== Mus musculus mRNA (2'-O-methyladenosine-N(6)-)-methyltransferase (Pcif1) ==

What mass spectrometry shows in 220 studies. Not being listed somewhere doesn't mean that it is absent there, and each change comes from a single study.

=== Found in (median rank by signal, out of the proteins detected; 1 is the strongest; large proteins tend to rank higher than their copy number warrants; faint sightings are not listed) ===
rod photoreceptors [rank 400 of 1100 (1 study)]
naive CD4+ T cells [rank 850 of 4200 (2 studies, 800 to 900)]
spleen B cells [rank 1500 of 5900 (2 studies, 1400 to 1700)]
naive CD8+ T cells [rank 1400 of 4700 (2 studies, 1300 to 1500)]
glomeruli [rank 2000 of 9700 (1 study)]
activated CD4+ T cells [rank 1400 of 4600 (2 studies, 1300 to 1500)]
neural retina [rank 1600 of 6200 (2 studies, 1400 to 1900)]
AML cells [rank 1600 of 5600 (1 study)]
retina [rank 1500 of 4500 (12 studies, middle half 1400 to 1700)]
spleen T cells [rank 1400 of 3300 (1 study)]
forebrain excitatory neurons [rank 1700 of 4700 (1 study)]
activated B cells [rank 2300 of 7800 (2 studies, 2100 to 2600)]
microglia [rank 2200 of 6100 (8 studies, middle half 2000 to 2700)]
cerebellum [rank 2200 of 5700 (8 studies, middle half 1800 to 2500)]
spinal cord macrophages [rank 2700 of 8400 (1 study)]
B cells [rank 2500 of 6800 (2 studies, 1200 to 3700)]
marginal zone B cells [rank 2100 of 4900 (1 study)]
splenic marginal zone B cells [rank 2100 of 4900 (1 study)]
bone marrow inflammatory monocytes [rank 2500 of 6700 (1 study)]
kidney glomerulus [rank 2900 of 8800 (1 study)]
liver endothelial cells [rank 2000 of 4100 (1 study)]
primary neurons [rank 3100 of 9200 (1 study)]
thymus [rank 2900 of 7800 (3 studies, 1600 to 3000)]
T cells [rank 2700 of 6800 (2 studies, 1900 to 3500)]
CD4+ T cells [rank 2800 of 7100 (7 studies, 1500 to 3900)]
dentate gyrus granule cell layer [rank 2100 of 3700 (1 study)]
glomerular endothelial cells [rank 2200 of 4000 (1 study)]
bone marrow neutrophils [rank 2100 of 3800 (2 studies, 2000 to 2200)]
neocortex [rank 2500 of 5100 (1 study)]
liver sinusoidal endothelial cells [rank 2800 of 6500 (1 study)]
lymph node T cells [rank 2900 of 7000 (1 study)]
embryonic cerebral cortex [rank 2800 of 6200 (2 studies, 2800 to 2900)]
spleen [rank 3200 of 7500 (9 studies, middle half 2600 to 3500)]
mIMCD3 cells [rank 2700 of 5400 (1 study)]
femur [rank 2900 of 6200 (1 study)]
forebrain [rank 3300 of 7600 (1 study)]
muscle stem cells [rank 2900 of 5900 (2 studies, 2500 to 3300)]
bone marrow pro/pre-B cells [rank 2500 of 4200 (1 study)]
cortical neurons [rank 2900 of 5500 (3 studies, 2800 to 4600)]
glomerulus [rank 3100 of 6200 (2 studies, 2600 to 3500)]
nucleus pulposus [rank 2600 of 4300 (1 study)]
subcutaneous adipose tissue [rank 3700 of 8700 (1 study)]
striatum [rank 3500 of 7700 (2 studies, 3400 to 3600)]
preMegE bone marrow progenitors [rank 2600 of 4200 (1 study)]
brain endothelial cells [rank 3200 of 6400 (2 studies, 2800 to 3600)]
pancreatic islets [rank 3700 of 8400 (3 studies, 3500 to 3700)]
MH22a cells [rank 3200 of 6300 (1 study)]
lung neutrophils [rank 2600 of 4200 (1 study)]
pelvis [rank 3200 of 6100 (1 study)]
blood myeloid cells [rank 3200 of 6000 (1 study)]
visceral adipose tissue [rank 3800 of 8700 (1 study)]
natural killer cells [rank 2800 of 4600 (2 studies, 2700 to 2900)]
preCFU-E bone marrow progenitors [rank 2800 of 4400 (1 study)]
forearm bone [rank 3400 of 6400 (1 study)]
Hepa 1-6 cells [rank 3700 of 7800 (1 study)]
bone marrow [rank 3700 of 7600 (2 studies, 3300 to 4200)]
CD8+ T cells [rank 3500 of 6800 (10 studies, middle half 2200 to 3700)]
NSC-34 cells [rank 3400 of 6300 (1 study)]
embryo head [rank 3700 of 7400 (1 study)]
Hoxb8-derived neutrophils [rank 2700 of 3900 (1 study)]
Th2 cells [rank 3700 of 7200 (2 studies, 3500 to 3800)]
hippocampal neurons [rank 3900 of 8000 (1 study)]
N9 microglia [rank 3500 of 6300 (1 study)]
Ba/F3 cells [rank 3100 of 4900 (1 study)]
heart [rank 3400 of 6000 (3 studies, 3000 to 4300)]
dentate gyrus [rank 3100 of 4700 (1 study)]
embryonic stem cells [rank 3600 of 6400 (2 studies, 3300 to 3900)]
hippocampus [rank 3700 of 6700 (5 studies, 2900 to 4900)]
cytotoxic T cells [rank 3700 of 6800 (3 studies, 3600 to 3700)]
peritoneal macrophages [rank 3700 of 6800 (1 study)]
γδT17 cells [rank 3600 of 6100 (1 study)]
lung [rank 3700 of 6600 (9 studies, middle half 3200 to 3900)]
BMA3.1A7 cells [rank 3400 of 5500 (1 study)]
cortical neurons (Mus musculus with West Nile virus) [rank 3200 of 4800 (1 study)]
nucleus accumbens [rank 3400 of 5400 (1 study)]
spinal cord stem cell cultures [rank 3300 of 4900 (1 study)]
CGR8 cells [rank 3700 of 6000 (1 study)]
peritoneal mast cells [rank 3200 of 4700 (1 study)]
thoracic aorta [rank 4200 of 7900 (1 study)]
hypothalamus [rank 3900 of 6700 (2 studies)]
splenic red pulp macrophages [rank 3800 of 6400 (1 study)]
large intestine [rank 4100 of 7300 (1 study)]
ovary [rank 3900 of 6900 (2 studies, 3200 to 4700)]
brain [rank 4100 of 7400 (11 studies, middle half 3400 to 4400)]
pluripotent stem cells [rank 4000 of 7000 (1 study)]
neuroblastoma tumor [rank 4400 of 8200 (2 studies, 3000 to 5700)]
preosteoclasts [rank 3600 of 5600 (1 study)]
round spermatids [rank 3800 of 6100 (2 studies, 3600 to 3900)]
bone marrow-derived macrophages [rank 4300 of 7800 (3 studies, 4100 to 4900)]
cultured microglia [rank 4100 of 7000 (1 study)]
cerebral cortex [rank 4000 of 6600 (3 studies, 3700 to 4000)]
spermatocytes [rank 4100 of 7000 (1 study)]
embryonic fibroblasts [rank 4400 of 7700 (1 study)]
brown adipose tissue [rank 4500 of 7900 (1 study)]
spermatogonia [rank 4400 of 7300 (1 study)]
fibroblasts [rank 4600 of 7900 (1 study)]
liver [rank 4200 of 6800 (12 studies, middle half 4000 to 4600)]
testis [rank 4600 of 7800 (4 studies, 3500 to 5600)]
colon epithelial cells [rank 4500 of 7300 (2 studies, 4400 to 4500)]
kidney tubules [rank 4100 of 6100 (2 studies, 3700 to 4600)]
cortical astrocytes [rank 4300 of 6500 (1 study)]
blood progenitor cells [rank 4800 of 8300 (1 study)]
kidney [rank 4400 of 6800 (5 studies, 4000 to 5100)]
colon [rank 5200 of 8800 (3 studies, 4400 to 5800)]
MutuDC cells [rank 4400 of 6400 (1 study)]
lung fibroblasts [rank 4700 of 7100 (1 study)]
stomach [rank 4900 of 7700 (2 studies, 4500 to 5400)]
podocytes [rank 4800 of 7400 (1 study)]
thalamus [rank 5300 of 8800 (1 study)]
adipose tissue [rank 4500 of 6500 (1 study)]
astrocytes [rank 4700 of 6800 (2 studies, 4200 to 5100)]
somites [rank 4900 of 7500 (1 study)]
anterior presomitic mesoderm [rank 5000 of 7500 (1 study)]
ML-1 cells [rank 4900 of 7000 (1 study)]
gonadal white adipocytes [rank 5200 of 7600 (1 study)]
posterior presomitic mesoderm [rank 5100 of 7400 (1 study)]
hepatoma cells [rank 5700 of 8600 (1 study)]
MIN6 cells [rank 5800 of 8300 (1 study)]

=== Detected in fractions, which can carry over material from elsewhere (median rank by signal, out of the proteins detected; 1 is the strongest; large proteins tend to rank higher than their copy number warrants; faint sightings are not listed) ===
cerebral cortex, cytosol [rank 950 of 8200 (1 study)]
hippocampus, cytosol [rank 1000 of 7800 (1 study)]
retina outer nuclear layer, outer nuclear layer [rank 660 of 3200 (1 study)]
brain, pericentric heterochromatin [rank 630 of 2800 (1 study)]
embryonic stem cells, chromatin [rank 1500 of 7900 (1 study)]
bone marrow, cytoplasm [rank 2100 of 7300 (1 study)]

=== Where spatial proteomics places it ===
cytoplasm (UniProt gives nucleus) [liver]

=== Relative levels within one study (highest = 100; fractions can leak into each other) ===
spleen 100, thymus 74
microglia 100, cultured microglia 13, BV-2 cells 4
cerebellum 100, hippocampus 38, cerebral cortex 37
fractions of neural stem cells: cytosol 100, whole 77, nucleus 47
cerebellum 100, olfactory bulb 53, hippocampus 32, tectum 28, down to septum 24

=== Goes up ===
rapamycin vs no rapamycin, both with anti-IgM + anti-CD40 + IL-4, in primary B cells from mouse lymph nodes, activated in culture: 1.6-fold (n=3)
MYCi361 vs untreated, both activated, in primary B cells from mouse lymph nodes: 1.5-fold (n=3)
mTOR inhibitor (48 h) vs untreated, in mouse E14 embryonic stem cells: 2.6-fold (n=3)
120 h vs 0 h, in mouse embryonic stem cell-derived gastruloids: quantified only in 120 h (n=3)
day 4 neutrophils vs day 0 progenitors, control cells, in neutrophils differentiated from mouse Hoxb8 cells for 4 days vs mouse Hoxb8 cell-derived progenitors, before differentiation: 1.8-fold (n=3)
Pkp2 conditional knockout vs control, in right ventricle of mice: 1.3-fold (n=5)

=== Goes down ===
LPS + IL-4 stimulation vs naive, in primary B cells from mouse lymph nodes, activated in culture: 3-fold (n=3)
activated vs naive, in primary B cells from mouse lymph nodes: 2.1-fold (n=3)
LPS and IL-4 (24 h) vs naive, in CD19+ B cells sorted from lymph nodes of adult C57BL/6 mice: 2.3-fold (n=3)
anti-CD40 (40 h) vs naive, in B cells purified from lymph nodes of adult C57BL/6 mice: 1.7-fold (n=3)
anti-CD40 + IL-4 (40 h) vs naive, in B cells purified from lymph nodes of adult C57BL/6 mice: 5-fold (n=3)
anti-IgM (40 h) vs naive, in B cells purified from lymph nodes of adult C57BL/6 mice: 5.4-fold (n=3)
anti-IgM + anti-CD40 (40 h) vs naive, in B cells purified from lymph nodes of adult C57BL/6 mice: 6.4-fold (n=3); this study has 2 more such comparisons
Compound 27 Elovl1 inhibitor (5 days) vs vehicle, in cytoplasmic fraction of bone marrow cells from INR leukemic mice co-cultured with bone marrow endothelial cells: 1.9-fold (n=3)
CD3/CD28 activation for 24 h vs non-stimulated, empty vector, in primary CD4+ T cells from mice transduced with an empty vector: 1.7-fold (n=4)
CD3/CD28 activation for 48 h vs non-stimulated, empty vector, in primary CD4+ T cells from mice transduced with an empty vector: 2.3-fold (n=4)
CD3/CD28 stimulation for 48 h vs not stimulated, Foxk1 knockout, in CD8+ T cells from wild-type mice: 3.4-fold (n=4)
DSS colitis day 80 vs healthy, in decellularized extracellular matrix of colon from mice: 1.6-fold (n=5)
wild-type C. rodentium-attached cells (6 dpi) vs uninfected, in EpCAM+ colonic epithelial cells sorted from distal colon of C57BL/6 mice: 1.6-fold (n=3)
CRM12 C. rodentium-attached cells (6 dpi) vs uninfected, in EpCAM+ colonic epithelial cells sorted from distal colon of C57BL/6 mice: 1.5-fold (n=3)
48 h of epiblast-like cell induction vs untreated, in mouse embryonic stem cells (E14TG2a) differentiated towards epiblast-like cells: 1.6-fold (n=4)
48 h vs 0 h, in mouse embryonic stem cell-derived gastruloids: quantified only in 0 h (n=3)
72 h vs 0 h, in mouse embryonic stem cell-derived gastruloids: 1.6-fold (n=3)
96 h vs 0 h, in mouse embryonic stem cell-derived gastruloids: quantified only in 0 h (n=3)
wild-type Citrobacter rodentium infection vs uninfected, in intestinal epithelial cells isolated from the colon of mice: 1.4-fold (n=2)
IgE and IL-4 vs untreated, in cultured primary mouse mast cells: 2-fold (n=4)
IL-4 and IL-33 vs untreated, in cultured primary mouse mast cells: 1.5-fold (n=4)
IgE, IL-4 and IL-33 vs untreated, in cultured primary mouse mast cells: 1.7-fold (n=4)
Cln3Δex7/8 homozygous vs control, at 12 months of age, in acutely isolated (CD11b MACS) microglia from mice: 1.6-fold (n=4)
24 h activation with anti-CD3/CD28 vs resting, young mice, in naive CD4+ T cells purified from spleens of mice: 1.9-fold (n=3)
beta-cell Vps41 knockout vs floxed control, in pancreatic islets of female mice: 1.6-fold (n=3)
LPS vs untreated, in ROSA control knockout cells, in RAW264.7-Dox-Cas9 mouse macrophage cells with Cas9 induced by doxycycline: 2.4-fold (n=3)
zygotene vs leptotene spermatocytes, in sorted male germ cells from mouse testis: 1.9-fold (n=3)
cold (5 °C) vs thermoneutral (30 °C), 3 weeks, in subcutaneous white adipose tissue of male C57BL/6J mice: 1.6-fold (n=5)

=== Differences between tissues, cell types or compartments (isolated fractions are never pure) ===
isolated brain endothelial cells vs full brain tissue, in Mus musculus: 1.7-fold higher (n=4)
cerebellum vs frontal cortex, in Mus musculus: 3.6-fold higher (n=8)
dentate gyrus granule cells vs CA pyramidal cells, in Mus musculus: 2.9-fold higher (n=2)
lung vs liver, ZT7, in Mus musculus nuclear extract: 2-fold higher (n=3)
lung vs liver, ZT10, in Mus musculus nuclear extract: 2-fold higher (n=3)
mesangial cells vs endothelial cells, in Mus musculus: 1.7-fold lower (n=5)
nucleus vs cytosol, in mouse neural stem cells: 2.1-fold lower (n=4)
pDC vs cDC1, in Mus musculus: 1.7-fold higher (n=4)
podocytes vs endothelial cells, in Mus musculus: 2.6-fold lower (n=5)
outer nuclear layer vs photoreceptor segments, in control mice, in Mus musculus: 2.5-fold higher (n=6)

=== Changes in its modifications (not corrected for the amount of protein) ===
S116 phosphorylation (P59114): quizartinib (24 h) vs untreated, in mouse Ba/F3 cells expressing FLT3-ITD with the insertion in the juxtamembrane domain: 2.6-fold lower (n=4)
S116 phosphorylation (P59114): quizartinib (24 h) vs untreated, in mouse Ba/F3 cells expressing FLT3-ITD with the insertion in the tyrosine kinase domain: 2.4-fold lower (n=4)
S14 phosphorylation (P59114): LY2090314 (100 nM, 20 min) vs DMSO, in mouse 3T3-L1 adipocytes differentiated in culture: 1.6-fold higher (n=4)
S140 phosphorylation (P59114): EPO vs untreated, wild-type JAK2, in mouse Ba/F3 pro-B cells expressing JAK2: 2-fold lower (n=4)
S140 phosphorylation (P59114): ruxolitinib and EPO vs EPO alone, wild-type JAK2, in mouse Ba/F3 pro-B cells expressing JAK2: 2.2-fold higher (n=4)
S143 phosphorylation (P59114): 4OHT induction of cRAF-ErT2 (2 h) vs non-induced, both with DMSO, in Erk1-knockout, Erk2-null mouse embryonic stem cells expressing analogue-sensitive Erk2 Q103A and inducible cRAF-ErT2: 1.8-fold higher (n=3)
S143 phosphorylation (P59114): 1-NM-PP1 vs DMSO pretreatment, both with 4OHT induction, in Erk1-knockout, Erk2-null mouse embryonic stem cells expressing analogue-sensitive Erk2 Q103A and inducible cRAF-ErT2: 1.7-fold lower (n=3)
S144 phosphorylation (P59114): HBSS starvation (1 h) vs fed DMEM, in ULK1-re-expressing cells, in ULK1/ULK2 double knockout mouse embryonic fibroblasts: 1.6-fold lower (n=5)
S144 phosphorylation (P59114): 72 h of epiblast-like cell induction vs untreated, in mouse embryonic stem cells (E14TG2a) differentiated towards epiblast-like cells: 9.5-fold lower (n=4)
S144 phosphorylation (P59114): etoposide (0.5 µM, 4 h) vs untreated, in mouse embryonic stem cells grown in SILAC medium: 1.6-fold higher (n=2)
S144 phosphorylation (P59114): 4OHT induction of cRAF-ErT2 (2 h) vs non-induced, both with DMSO, in Erk1-knockout, Erk2-null mouse embryonic stem cells expressing analogue-sensitive Erk2 Q103A and inducible cRAF-ErT2: 1.4-fold higher (n=3)
S144 phosphorylation (P59114): 1-NM-PP1 vs DMSO pretreatment, both with 4OHT induction, in Erk1-knockout, Erk2-null mouse embryonic stem cells expressing analogue-sensitive Erk2 Q103A and inducible cRAF-ErT2: 1.4-fold lower (n=3)
S19 phosphorylation (P59114): insulin (100 nM, 10 min) vs no insulin, in control cells, in mouse 3T3-L1 adipocytes differentiated in culture: 2.2-fold lower (n=6)
S30 phosphorylation (P59114): JAK2 V617F vs wild-type JAK2, both untreated, in mouse Ba/F3 pro-B cells expressing JAK2: 1.8-fold higher (n=4)
S30 phosphorylation (P59114): EPO vs untreated, wild-type JAK2, in mouse Ba/F3 pro-B cells expressing JAK2: 2.6-fold higher (n=4)
S304 phosphorylation (P59114): pilocarpine-induced status epilepticus vs mock treatment, both 4 h after, diazepam given to both, in hippocampus of adult male C57BL/6N mice: 1.4-fold lower (n=4)
S8 phosphorylation (P59114): JAK2 V617F vs wild-type JAK2, both untreated, in mouse Ba/F3 pro-B cells expressing JAK2: 2.4-fold lower (n=4)
T135 phosphorylation (P59114): chronic insulin vs untreated, both insulin-stimulated, in mouse 3T3-L1 adipocytes differentiated in culture: 6.2-fold lower (n=4)
T135 phosphorylation (P59114): 4OHT induction of cRAF-ErT2 (2 h) vs non-induced, both with DMSO, in Erk1-knockout, Erk2-null mouse embryonic stem cells expressing analogue-sensitive Erk2 Q103A and inducible cRAF-ErT2: 2.3-fold higher (n=3)
T135 phosphorylation (P59114): 1-NM-PP1 vs DMSO pretreatment, both with 4OHT induction, in Erk1-knockout, Erk2-null mouse embryonic stem cells expressing analogue-sensitive Erk2 Q103A and inducible cRAF-ErT2: 2.1-fold lower (n=3)
T150 phosphorylation (P59114): BCNU and auranofin (2 h) vs untreated, both without insulin, in 3T3-L1 adipocytes differentiated in culture from fibroblasts: 2.9-fold higher (n=4)
T150 phosphorylation (P59114): insulin stimulation vs no insulin, both untreated, in 3T3-L1 adipocytes differentiated in culture from fibroblasts: 7.1-fold higher (n=4)
T150 phosphorylation (P59114): LY2090314 (100 nM, 20 min) vs DMSO, in mouse 3T3-L1 adipocytes differentiated in culture: 2.4-fold higher (n=4)
T150 phosphorylation (P59114): insulin (100 nM, 10 min) vs no insulin, in control cells, in mouse 3T3-L1 adipocytes differentiated in culture: 11-fold higher (n=6)
T150 phosphorylation (P59114): insulin (100 nM, 10 min) vs no insulin, in dexamethasone-treated cells, in mouse 3T3-L1 adipocytes differentiated in culture: 25-fold higher (n=4)
T150 phosphorylation (P59114): chronic insulin vs untreated, both insulin-stimulated, in mouse 3T3-L1 adipocytes differentiated in culture: 16-fold lower (n=4)
T150 phosphorylation (P59114): dexamethasone vs untreated, both unstimulated, in mouse 3T3-L1 adipocytes differentiated in culture: 2.4-fold lower (n=4)
T150 phosphorylation (P59114): MEK inhibitor vs DMSO, in mouse Ba/F3 pro-B cells expressing JAK2 V617F: 5-fold lower (n=4)
T150 phosphorylation (P59114): quizartinib (1.5 h) vs untreated, in mouse Ba/F3 cells expressing FLT3-ITD with the insertion in the juxtamembrane domain: 15-fold lower (n=4)
T150 phosphorylation (P59114): 72 h of epiblast-like cell induction vs untreated, in mouse embryonic stem cells (E14TG2a) differentiated towards epiblast-like cells: 16-fold lower (n=4)
T150 phosphorylation (P59114): etoposide (0.5 µM, 4 h) vs untreated, in mouse embryonic stem cells grown in SILAC medium: 1.6-fold higher (n=2)
T150 phosphorylation (P59114): 4OHT induction of cRAF-ErT2 (2 h) vs non-induced, both with DMSO, in Erk1-knockout, Erk2-null mouse embryonic stem cells expressing analogue-sensitive Erk2 Q103A and inducible cRAF-ErT2: 2.4-fold higher (n=3)
T150 phosphorylation (P59114): 1-NM-PP1 vs DMSO pretreatment, both with 4OHT induction, in Erk1-knockout, Erk2-null mouse embryonic stem cells expressing analogue-sensitive Erk2 Q103A and inducible cRAF-ErT2: 2.2-fold lower (n=3)
T22 phosphorylation (P59114): TNF vs untreated, both insulin-stimulated, in mouse 3T3-L1 adipocytes differentiated in culture: 2-fold lower (n=4)